== trans-Urocanic acid ==

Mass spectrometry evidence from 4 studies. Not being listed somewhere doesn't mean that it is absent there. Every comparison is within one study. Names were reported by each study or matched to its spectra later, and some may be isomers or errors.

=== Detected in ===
  liver (Homo sapiens) | 1 study
  SEM cells (Homo sapiens) | 1 study
  liver (Mus musculus) | 1 study

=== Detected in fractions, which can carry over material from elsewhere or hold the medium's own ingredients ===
  CAR-T cells, culture medium (Homo sapiens) | 1 study